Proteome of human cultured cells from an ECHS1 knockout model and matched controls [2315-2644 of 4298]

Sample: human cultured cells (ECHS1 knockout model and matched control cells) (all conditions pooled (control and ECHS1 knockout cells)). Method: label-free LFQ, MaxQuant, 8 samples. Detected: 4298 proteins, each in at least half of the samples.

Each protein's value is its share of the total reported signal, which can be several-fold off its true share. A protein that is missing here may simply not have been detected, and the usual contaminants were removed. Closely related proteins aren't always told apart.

Rank	Gene	Name	Amount (ppm)	Detected in
2315	DHRS4/DHRS4L2	Dehydrogenase/reductase SDR family member 4	42	8/8
2316	NUP188	Nucleoporin NUP188	42	8/8
2317	ATG3	Ubiquitin-like-conjugating enzyme ATG3	42	8/8
2318	REXO2	Oligoribonuclease, mitochondrial	42	8/8
2319	CISD3	CDGSH iron-sulfur domain-containing protein 3, mitochondrial	42	8/8
2320	PRPF6	Pre-mRNA-processing factor 6	42	8/8
2321	NDUFAF7	Protein arginine methyltransferase NDUFAF7, mitochondrial	42	8/8
2322	CBR4	3-oxoacyl-[acyl-carrier-protein] reductase	42	8/8
2323	SLCO4A1	Solute carrier organic anion transporter family member 4A1	42	8/8
2324	WDR18	WD repeat-containing protein 18	42	8/8
2325	CAPNS1	Calpain small subunit 1	42	8/8
2326	TMEM106B	Transmembrane protein 106B	42	8/8
2327	GALNT14	Polypeptide N-acetylgalactosaminyltransferase 14	42	8/8
2328	NUDT8	Mitochondrial coenzyme A diphosphatase NUDT8	42	8/8
2329	PSMC2	26S proteasome regulatory subunit 7	42	8/8
2330	POGLUT1	Protein O-glucosyltransferase 1	42	8/8
2331	KRT8	Keratin, type II cytoskeletal 8	42	8/8
2332	ARGLU1	Arginine and glutamate-rich protein 1	42	7/8
2333	CPM	Carboxypeptidase M	42	6/8
2334	CMC4	Cx9C motif-containing protein 4	42	8/8
2335	TEX10	Testis-expressed protein 10	42	8/8
2336	PAIP1	Polyadenylate-binding protein-interacting protein 1	41	8/8
2337	QKI	KH domain-containing RNA-binding protein QKI	41	8/8
2338	ABI1	Abl interactor 1	41	8/8
2339	TRIM25	E3 ubiquitin/ISG15 ligase TRIM25	41	8/8
2340	GRWD1	Glutamate-rich WD repeat-containing protein 1	41	8/8
2341	UTP18	U3 small nucleolar RNA-associated protein 18 homolog	41	8/8
2342	NAT14	Probable N-acetyltransferase 14	41	8/8
2343	ITGA4	Integrin alpha-4	41	8/8
2344	MBD1	Methyl-CpG-binding domain protein 1	41	8/8
2345	SELENOF	Selenoprotein F	41	8/8
2346	DR1	Protein Dr1	41	8/8
2347	GLT8D1	Glycosyltransferase 8 domain-containing protein 1	41	8/8
2348	CCDC124	Coiled-coil domain-containing protein 124	41	8/8
2349	SLC20A1	Sodium-dependent phosphate transporter 1	41	8/8
2350	EIF2AK2	Interferon-induced, double-stranded RNA-activated protein kinase	41	8/8
2351	CHD1	Chromodomain-helicase-DNA-binding protein 1	41	8/8
2352	PPP1R8	Nuclear inhibitor of protein phosphatase 1	41	8/8
2353	CPSF2	Cleavage and polyadenylation specificity factor subunit 2	41	8/8
2354	SNX5	Sorting nexin-5	41	8/8
2355	EXOSC8	Exosome complex component RRP43	41	8/8
2356	SOAT1	Sterol O-acyltransferase 1	41	8/8
2357	RRP1B	Ribosomal RNA processing protein 1 homolog B	41	8/8
2358	PLEK2	Pleckstrin-2	41	8/8
2359	BOP1	Ribosome biogenesis protein BOP1	41	8/8
2360	WDR3	WD repeat-containing protein 3	41	8/8
2361	IQGAP2	Ras GTPase-activating-like protein IQGAP2	41	8/8
2362	PSMD10	26S proteasome non-ATPase regulatory subunit 10	40	8/8
2363	SLK	STE20-like serine/threonine-protein kinase	40	8/8
2364	ARL2	ADP-ribosylation factor-like protein 2	40	8/8
2365	MBLAC2	Acyl-coenzyme A thioesterase MBLAC2	40	8/8
2366	LLGL1	Lethal(2) giant larvae protein homolog 1	40	8/8
2367	ARL1	ADP-ribosylation factor-like protein 1	40	8/8
2368	ARFGAP1	ADP-ribosylation factor GTPase-activating protein 1	40	8/8
2369	RPL7L1	Ribosomal protein uL30-like	40	8/8
2370	PPP5C	Serine/threonine-protein phosphatase 5	40	8/8
2371	SMARCA1	SWI/SNF-related matrix-associated actin-dependent regulator of chromatin subfamily A member 1	40	8/8
2372	NFIC	Nuclear factor 1 C-type	40	6/8
2373	CNDP2	Cytosolic non-specific dipeptidase	40	8/8
2374	EEPD1	Endonuclease/exonuclease/phosphatase family domain-containing protein 1	40	8/8
2375	OSBP	Oxysterol-binding protein 1	40	8/8
2376	AHCTF1	Protein ELYS	40	8/8
2377	PXN	Paxillin	40	8/8
2378	ATP5PF	ATP synthase peripheral stalk subunit F6, mitochondrial	40	8/8
2379	BRI3BP	BRI3-binding protein	40	8/8
2380	PPP3CA	Protein phosphatase 3 catalytic subunit alpha	40	8/8
2381	DTD1	D-aminoacyl-tRNA deacylase 1	40	8/8
2382	EIF4B	Eukaryotic translation initiation factor 4B	40	6/8
2383	MYO1E	Unconventional myosin-Ie	40	8/8
2384	WBP11	WW domain-binding protein 11	40	8/8
2385	CFL2	Cofilin-2	40	8/8
2386	FUNDC2	FUN14 domain-containing protein 2	40	8/8
2387	LARP4B	La-related protein 4B	40	7/8
2388	NUP43	Nucleoporin Nup43	40	8/8
2389	ARPC1A	Actin-related protein 2/3 complex subunit 1A	40	8/8
2390	DYNLL2	Dynein light chain 2, cytoplasmic	40	8/8
2391	ANLN	Anillin	40	8/8
2392	LSM12	Protein LSM12	40	8/8
2393	SLC12A6	Solute carrier family 12 member 6	40	8/8
2394	C2CD2	C2 domain-containing protein 2	40	8/8
2395	PEX14	Peroxisomal membrane protein PEX14	40	8/8
2396	SLC5A3	Sodium/myo-inositol cotransporter	40	8/8
2397	CALD1	Caldesmon	40	8/8
2398	GDI1	Rab GDP dissociation inhibitor alpha	39	8/8
2399	FMR1	Fragile X messenger ribonucleoprotein 1	39	8/8
2400	DNAJC7	DnaJ homolog subfamily C member 7	39	8/8
2401	CPD	Carboxypeptidase D	39	8/8
2402	SEPTIN10	Septin-10	39	8/8
2403	UBTF	Nucleolar transcription factor 1	39	8/8
2404	DPF2	Zinc finger protein ubi-d4	39	8/8
2405	SPOUT1	28S rRNA (uridine-N(3))-methyltransferase	39	8/8
2406	IST1	IST1 homolog	39	8/8
2407	ALG3	Dol-P-Man:Man(5)GlcNAc(2)-PP-Dol alpha-1,3-mannosyltransferase	39	8/8
2408	ZMYND8	MYND-type zinc finger-containing chromatin reader ZMYND8	39	8/8
2409	CSDE1	Cold shock domain-containing protein E1	39	8/8
2410	KMT2A	Histone-lysine N-methyltransferase 2A	39	8/8
2411	VPS26A	Vacuolar protein sorting-associated protein 26A	39	8/8
2412	NANS	N-acetylneuraminate-9-phosphate synthase	39	8/8
2413	BMS1	Ribosome biogenesis protein BMS1 homolog	39	8/8
2414	STAT3	Signal transducer and activator of transcription 3	39	8/8
2415	EMP3	Epithelial membrane protein 3	39	8/8
2416	NOTCH2	Neurogenic locus notch homolog protein 2	39	8/8
2417	SP3	Transcription factor Sp3	39	7/8
2418	TIPRL	TIP41-like protein	39	8/8
2419	CD46	Membrane cofactor protein	39	8/8
2420	RBM22	Pre-mRNA-splicing factor RBM22	39	8/8
2421	RFC2	Replication factor C subunit 2	39	8/8
2422	NDUFAF6	NADH dehydrogenase (ubiquinone) complex I, assembly factor 6	39	8/8
2423	RTRAF	RNA transcription, translation and transport factor protein	39	8/8
2424	PIK3R4	Phosphoinositide 3-kinase regulatory subunit 4	39	8/8
2425	MARS2	Methionine--tRNA ligase, mitochondrial	39	8/8
2426	GYG1	Glycogenin-1	39	8/8
2427	DBNL	Drebrin-like protein	38	8/8
2428	COPA	Coatomer subunit alpha	38	8/8
2429	THG1L	Probable tRNA(His) guanylyltransferase	38	8/8
2430	ZNF207	BUB3-interacting and GLEBS motif-containing protein ZNF207	38	8/8
2431	EIF3K	Eukaryotic translation initiation factor 3 subunit K	38	8/8
2432	MTRES1	Mitochondrial transcription rescue factor 1	38	6/8
2433	BCAS2	Pre-mRNA-splicing factor SPF27	38	8/8
2434	MTG1	Mitochondrial ribosome-associated GTPase 1	38	8/8
2435	GMFB	Glia maturation factor beta	38	8/8
2436	GOLGA4	Golgin subfamily A member 4	38	8/8
2437	QTRT2	Queuine tRNA-ribosyltransferase accessory subunit 2	38	8/8
2438	CDC42BPB	Serine/threonine-protein kinase MRCK beta	38	8/8
2439	PIN1	Peptidyl-prolyl cis-trans isomerase NIMA-interacting 1	38	8/8
2440	STAT1	Signal transducer and activator of transcription 1-alpha/beta	38	8/8
2441	LRRC57	Leucine-rich repeat-containing protein 57	38	8/8
2442	TAF15	TATA-binding protein-associated factor 2N	38	8/8
2443	TMEM68	DGAT1/2-independent enzyme synthesizing storage lipids	38	8/8
2444	HK2	Hexokinase-2	38	8/8
2445	CCDC86	Coiled-coil domain-containing protein 86	38	8/8
2446	AFDN	Afadin	38	8/8
2447	TMA16	Translation machinery-associated protein 16	38	8/8
2448	CPSF3	Cleavage and polyadenylation specificity factor subunit 3	38	8/8
2449	PSMD14	26S proteasome non-ATPase regulatory subunit 14	38	8/8
2450	GLOD4	Glyoxalase domain-containing protein 4	38	8/8
2451	MFSD1	Lysosomal dipeptide transporter MFSD1	38	8/8
2452	LAS1L	Ribosomal biogenesis protein LAS1L	38	8/8
2453	TMEM201	Transmembrane protein 201	38	7/8
2454	ITM2B	Integral membrane protein 2B	38	8/8
2455	LSM4	U6 snRNA-associated Sm-like protein LSm4	38	8/8
2456	TTLL12	Tubulin--tyrosine ligase-like protein 12	38	8/8
2457	UROD	Uroporphyrinogen decarboxylase	38	8/8
2458	DNAAF5	Dynein axonemal assembly factor 5	38	8/8
2459	CBX1	Chromobox protein homolog 1	38	8/8
2460	CRIM1	Cysteine-rich motor neuron 1 protein	38	8/8
2461	OS9	Protein OS-9	38	8/8
2462	ALDH1L1	Cytosolic 10-formyltetrahydrofolate dehydrogenase	38	5/8
2463	GPAA1	GPI-anchor transamidase component GPAA1	37	8/8
2464	CACNA2D1	Voltage-dependent calcium channel subunit alpha-2/delta-1	37	8/8
2465	ISOC1	Isochorismatase domain-containing protein 1	37	8/8
2466	HNRNPLL	Heterogeneous nuclear ribonucleoprotein L-like	37	8/8
2467	RHEB	GTP-binding protein Rheb	37	8/8
2468	USP48	Ubiquitin carboxyl-terminal hydrolase 48	37	8/8
2469	DNAJB6	DnaJ homolog subfamily B member 6	37	8/8
2470	FKBP9	Peptidyl-prolyl cis-trans isomerase FKBP9	37	8/8
2471	WDR19	WD repeat-containing protein 19	37	8/8
2472	CLCN6	H(+)/Cl(-) exchange transporter 6	37	8/8
2473	TMEM223	Transmembrane protein 223	37	8/8
2474	HSPA14	Heat shock 70 kDa protein 14	37	8/8
2475	PFDN2	Prefoldin subunit 2	37	8/8
2476	COQ3	Ubiquinone biosynthesis O-methyltransferase, mitochondrial	37	8/8
2477	PYGB	Glycogen phosphorylase, brain form	37	8/8
2478	KIAA2013	Uncharacterized protein KIAA2013	37	8/8
2479	TSG101	Tumor susceptibility gene 101 protein	37	8/8
2480	USP3	Ubiquitin carboxyl-terminal hydrolase 3	37	8/8
2481	IBA57	Iron-sulfur cluster assembly factor IBA57, mitochondrial	37	8/8
2482	PIK3C2A	Phosphatidylinositol 4-phosphate 3-kinase C2 domain-containing subunit alpha	37	5/8
2483	RBM12	RNA-binding protein 12	37	8/8
2484	ZNF280C	Zinc finger protein 280C	37	8/8
2485	GALNT6	Polypeptide N-acetylgalactosaminyltransferase 6	36	8/8
2486	MTA1	Metastasis-associated protein MTA1	36	8/8
2487	MTERF3	Transcription termination factor 3, mitochondrial	36	8/8
2488	ARCN1	Coatomer subunit delta	36	8/8
2489	PTPN23	Tyrosine-protein phosphatase non-receptor type 23	36	8/8
2490	CD274	Programmed cell death 1 ligand 1	36	7/8
2491	DCTN1	Dynactin subunit 1	36	8/8
2492	CGAS	Cyclic GMP-AMP synthase	36	8/8
2493	COPS2	COP9 signalosome complex subunit 2	36	8/8
2494	UNC45A	Protein unc-45 homolog A	36	8/8
2495	TPM2	Tropomyosin beta chain	36	8/8
2496	ASH2L	Set1/Ash2 histone methyltransferase complex subunit ASH2	36	8/8
2497	RMDN2	Regulator of microtubule dynamics protein 2	36	8/8
2498	NIPBL	Nipped-B-like protein	36	8/8
2499	BCKDHA	2-oxoisovalerate dehydrogenase subunit alpha, mitochondrial	36	8/8
2500	DDX42	ATP-dependent RNA helicase DDX42	36	8/8
2501	RAD23B	UV excision repair protein RAD23 homolog B	36	8/8
2502	TXNIP	Thioredoxin-interacting protein	36	8/8
2503	TEAD1/TEAD3/TEAD2	Transcriptional enhancer factor TEF-1	36	8/8
2504	ENG	Endoglin	36	8/8
2505	NEU1	Sialidase-1	36	8/8
2506	MPST	3-mercaptopyruvate sulfurtransferase	36	8/8
2507	RRP1	Ribosomal RNA processing protein 1 homolog A	36	8/8
2508	MAN1B1	Endoplasmic reticulum mannosyl-oligosaccharide 1,2-alpha-mannosidase	36	8/8
2509	SEC22A	Vesicle-trafficking protein SEC22a	36	8/8
2510	BCAT1	Branched-chain-amino-acid aminotransferase, cytosolic	36	8/8
2511	SBNO2/SBNO1	Protein strawberry notch homolog 2	36	8/8
2512	MCUR1	Mitochondrial calcium uniporter regulator 1	36	8/8
2513	RRP12	RRP12-like protein	36	8/8
2514	ETHE1	Persulfide dioxygenase ETHE1, mitochondrial	36	8/8
2515	DHX36	ATP-dependent DNA/RNA helicase DHX36	36	8/8
2516	NT5DC3	5'-nucleotidase domain-containing protein 3	36	8/8
2517	UGDH	UDP-glucose 6-dehydrogenase	36	8/8
2518	CRAT	Carnitine O-acetyltransferase	36	8/8
2519	DNASE2	Deoxyribonuclease-2-alpha	35	8/8
2520	KDELR1	ER lumen protein-retaining receptor 1	35	8/8
2521	LIPA	Lysosomal acid lipase/cholesteryl ester hydrolase	35	8/8
2522	SFXN2	Sideroflexin-2	35	8/8
2523	PPID	Peptidyl-prolyl cis-trans isomerase D	35	8/8
2524	AGFG1	Arf-GAP domain and FG repeat-containing protein 1	35	8/8
2525	P4HA2	Prolyl 4-hydroxylase subunit alpha-2	35	8/8
2526	CHMP6	Charged multivesicular body protein 6	35	8/8
2527	RPS6KA1	Ribosomal protein S6 kinase alpha-1	35	8/8
2528	VPS4B	Vacuolar protein sorting-associated protein 4B	35	8/8
2529	NUMB	Protein numb homolog	35	8/8
2530	MAOA	Amine oxidase [flavin-containing] A	35	8/8
2531	NAXE	NAD(P)H-hydrate epimerase	35	8/8
2532	MECP2	Methyl-CpG-binding protein 2	35	8/8
2533	MCM6	DNA replication licensing factor MCM6	35	8/8
2534	POLR2C	DNA-directed RNA polymerase II subunit RPB3	35	8/8
2535	ENSA/ARPP19	Alpha-endosulfine	35	8/8
2536	GSDME	Gasdermin-E	35	8/8
2537	NOMO1	BOS complex subunit NOMO1	35	8/8
2538	DPM3	Dolichol-phosphate mannosyltransferase subunit 3	35	8/8
2539	METAP2	Methionine aminopeptidase 2	35	8/8
2540	DHRS7B	Dehydrogenase/reductase SDR family member 7B	35	8/8
2541	ATXN2L	Ataxin-2-like protein	35	8/8
2542	AGPAT5	1-acyl-sn-glycerol-3-phosphate acyltransferase epsilon	35	8/8
2543	PLPP3	Phospholipid phosphatase 3	35	8/8
2544	TSPAN6	Tetraspanin-6	35	8/8
2545	FDPS	Farnesyl pyrophosphate synthase	35	8/8
2546	NNMT	Nicotinamide N-methyltransferase	35	8/8
2547	SREK1	Splicing regulatory glutamine/lysine-rich protein 1	35	8/8
2548	NT5DC2	5'-nucleotidase domain-containing protein 2	35	8/8
2549	SRP72	Signal recognition particle subunit SRP72	35	8/8
2550	CLUH	Clustered mitochondria protein homolog	35	8/8
2551	PHF14	PHD finger protein 14	35	8/8
2552	OTUB1	Ubiquitin thioesterase OTUB1	35	8/8
2553	AGPAT1	1-acyl-sn-glycerol-3-phosphate acyltransferase alpha	35	8/8
2554	MFAP1	Microfibrillar-associated protein 1	35	8/8
2555	UTP4	U3 small nucleolar RNA-associated protein 4 homolog	35	8/8
2556	EXOSC7	Exosome complex component RRP42	35	8/8
2557	HTATIP2	Protein HTATIP2	35	8/8
2558	ZC3HAV1	Zinc finger CCCH-type antiviral protein 1	35	8/8
2559	USP7	Ubiquitin carboxyl-terminal hydrolase 7	35	8/8
2560	EPHX1	Epoxide hydrolase 1	35	8/8
2561	DCUN1D1	DCN1-like protein 1	35	8/8
2562	MMS19	MMS19 nucleotide excision repair protein homolog	35	8/8
2563	SCD5	Stearoyl-CoA desaturase 5	35	8/8
2564	QRSL1	Glutamyl-tRNA(Gln) amidotransferase subunit A, mitochondrial	35	8/8
2565	PIP4P1	Type 1 phosphatidylinositol 4,5-bisphosphate 4-phosphatase	35	8/8
2566	CLNS1A	Methylosome subunit pICln	34	8/8
2567	SLC9A6	Sodium/hydrogen exchanger 6	34	8/8
2568	AKAP8L	A-kinase anchor protein 8-like	34	8/8
2569	NDUFV3	NADH dehydrogenase [ubiquinone] flavoprotein 3, mitochondrial	34	8/8
2570	HMGN5	High mobility group nucleosome-binding domain-containing protein 5	34	8/8
2571	SDF2	Stromal cell-derived factor 2	34	8/8
2572	ALG1	Chitobiosyldiphosphodolichol beta-mannosyltransferase	34	8/8
2573	DRAP1	Dr1-associated corepressor	34	8/8
2574	RRP8	Ribosomal RNA-processing protein 8	34	8/8
2575	PIGO	GPI ethanolamine phosphate transferase 3, catalytic subunit	34	8/8
2576	LEMD3	Inner nuclear membrane protein Man1	34	8/8
2577	ARHGEF1	Rho guanine nucleotide exchange factor 1	34	8/8
2578	OCC1	Overexpressed in colon carcinoma 1 protein	34	8/8
2579	EXOC1	Exocyst complex component 1	34	8/8
2580	SHOC2	Leucine-rich repeat protein SHOC-2	34	8/8
2581	TNS3	Tensin-3	34	7/8
2582	NCAPH	Condensin complex subunit 2	34	8/8
2583	GLYR1	Cytokine-like nuclear factor N-PAC	34	8/8
2584	USP10	Ubiquitin carboxyl-terminal hydrolase 10	34	8/8
2585	GTF3C1	General transcription factor 3C polypeptide 1	34	8/8
2586	LSM6	U6 snRNA-associated Sm-like protein LSm6	34	8/8
2587	GTF3C4	General transcription factor 3C polypeptide 4	34	8/8
2588	NUDT19	Acyl-coenzyme A diphosphatase NUDT19	34	8/8
2589	OSTF1	Osteoclast-stimulating factor 1	34	8/8
2590	MAPK1	Mitogen-activated protein kinase 1	34	8/8
2591	TCF20	Transcription factor 20	34	8/8
2592	WDFY1	WD repeat and FYVE domain-containing protein 1	34	8/8
2593	EDC4	Enhancer of mRNA-decapping protein 4	34	8/8
2594	EXOSC10	Exosome complex component 10	34	8/8
2595	NAPG	Gamma-soluble NSF attachment protein	34	8/8
2596	PRMT1	Protein arginine N-methyltransferase 1	34	8/8
2597	IRF3	Interferon regulatory factor 3	34	6/8
2598	LPP	Lipoma-preferred partner	34	8/8
2599	LANCL2	LanC-like protein 2	34	8/8
2600	DMAC2L	ATP synthase subunit s, mitochondrial	34	8/8
2601	DIDO1	Death-inducer obliterator 1	34	8/8
2602	SUPT6H	Transcription elongation factor SPT6	34	8/8
2603	PLXNB2	Plexin-B2	34	8/8
2604	C6orf120	UPF0669 protein C6orf120	34	8/8
2605	RAB22A	Ras-related protein Rab-22A	34	8/8
2606	KPNA1	Importin subunit alpha-5	34	8/8
2607	MAP1S	Microtubule-associated protein 1S	34	8/8
2608	STK10	Serine/threonine-protein kinase 10	34	8/8
2609	PTMA	Prothymosin alpha	34	6/8
2610	ENAH	Protein enabled homolog	34	8/8
2611	MVB12A	Multivesicular body subunit 12A	33	8/8
2612	YIF1B	Protein YIF1B	33	8/8
2613	CRKL	Crk-like protein	33	8/8
2614	FBXL18	F-box/LRR-repeat protein 18	33	8/8
2615	DDX27	Probable ATP-dependent RNA helicase DDX27	33	8/8
2616	TSR1	Pre-rRNA-processing protein TSR1 homolog	33	8/8
2617	ETFB	Electron transfer flavoprotein subunit beta	33	4/8
2618	INCENP	Inner centromere protein	33	8/8
2619	YLPM1	YLP motif-containing protein 1	33	8/8
2620	CHD1L	Chromodomain-helicase-DNA-binding protein 1-like	33	8/8
2621	PISD	Phosphatidylserine decarboxylase proenzyme, mitochondrial	33	8/8
2622	PELO	Protein pelota homolog	33	8/8
2623	ATP6AP1	V-type proton ATPase subunit S1	33	8/8
2624	INTS3	Integrator complex subunit 3	33	8/8
2625	DHX29	ATP-dependent RNA helicase DHX29	33	8/8
2626	UBIAD1	UbiA prenyltransferase domain-containing protein 1	33	8/8
2627	FLII	Protein flightless-1 homolog	33	8/8
2628	RINT1	RAD50-interacting protein 1	33	8/8
2629	STAU1	Double-stranded RNA-binding protein Staufen homolog 1	33	8/8
2630	RGS10	Regulator of G-protein signaling 10	33	7/8
2631	CHMP1B	Charged multivesicular body protein 1b	33	8/8
2632	KRR1	KRR1 small subunit processome component homolog	33	8/8
2633	ZFTA	Zinc finger translocation-associated protein	33	8/8
2634	RCL1	RNA 3'-terminal phosphate cyclase-like protein	33	8/8
2635	MSI2	RNA-binding protein Musashi homolog 2	33	8/8
2636	XPOT	Exportin-T	33	8/8
2637	VBP1	Prefoldin subunit 3	33	8/8
2638	OXNAD1	Oxidoreductase NAD-binding domain-containing protein 1	33	8/8
2639	CDK5	Cyclin-dependent kinase 5	33	8/8
2640	FRMD3	FERM domain-containing protein 3	33	8/8
2641	RING1	E3 ubiquitin-protein ligase RING1	33	8/8
2642	USE1	Vesicle transport protein USE1	33	8/8
2643	TIMM8A	Mitochondrial import inner membrane translocase subunit Tim8 A	33	8/8
2644	LRRC40	Leucine-rich repeat-containing protein 40	33	8/8